Title: sec-11 – Signal peptidase complex catalytic subunit SEC11 in Caenorhabditis elegans

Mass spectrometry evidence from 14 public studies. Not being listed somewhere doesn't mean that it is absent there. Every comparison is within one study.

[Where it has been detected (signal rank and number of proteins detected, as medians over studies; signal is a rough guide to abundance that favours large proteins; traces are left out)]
- whole organism — #1100 of 4300 (4 studies, 710 to 2300)
- whole worm — #620 of 1400 (1 study)
- whole animal — #1200 of 5000 (3 studies, 1000 to 2300)
- intestine — #890 of 2100 (1 study)
- L4 larva — #880 of 1700 (1 study)
- adult worm — #1000 of 2100 (1 study)
- gonad — #1400 of 2500 (1 study)
- young adult — #2500 of 4900 (1 study)

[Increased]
- adult day 10 vs adult day 1, in single whole adult Caenorhabditis elegans worms: 1.8-fold (n=10)
- adult day 10 vs adult day 5, in single whole adult Caenorhabditis elegans worms: 1.6-fold (n=10)

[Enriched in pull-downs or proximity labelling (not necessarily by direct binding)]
- ENDU-2::EGFP pull-down vs control pull-down, in anti-GFP immunoprecipitates from Caenorhabditis elegans animals: quantified only in ENDU-2 IP (n=2)

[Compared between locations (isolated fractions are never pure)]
- gonad vs intestine, single-worm tissue, in Caenorhabditis elegans: 3.3-fold lower (n=6)
- gonad vs intestine, tissue pooled from five worms, in Caenorhabditis elegans: 2.6-fold lower (n=4)
- gonad vs intestine, in Caenorhabditis elegans: 3.4-fold lower (n=3)

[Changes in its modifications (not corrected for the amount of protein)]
- K117 ubiquitination (diGly remnant on lysine) (Q9N3D0): rpn-6 RNAi vs empty-vector RNAi, in whole day-5 adult Caenorhabditis elegans worms: 3.2-fold higher (n=3)